Title: wzc – Polysaccharide biosynthesis tyrosine autokinase in Acinetobacter baumannii [V5RDC9]

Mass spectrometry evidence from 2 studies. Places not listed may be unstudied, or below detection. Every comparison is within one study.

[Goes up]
- cultured Acinetobacter baumannii multi-drug resistant environmental strain AB472 cells grown in LB broth; lyophilized vs flash-frozen cell pellets before bead-beating: 11-fold (n=5)

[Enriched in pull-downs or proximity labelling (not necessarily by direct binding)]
- Acinetobacter baumannii ATCC 17978 cultures, streptavidin pull-downs after photoaffinity labelling; 1x MIC photoaffinity probe with UV vs DMSO control without probe: 2.9-fold (n=4)
- Acinetobacter baumannii ATCC 17978 cultures, streptavidin pull-downs after photoaffinity labelling; 1x MIC photoaffinity probe with UV vs the same probe without UV: 5.1-fold (n=4)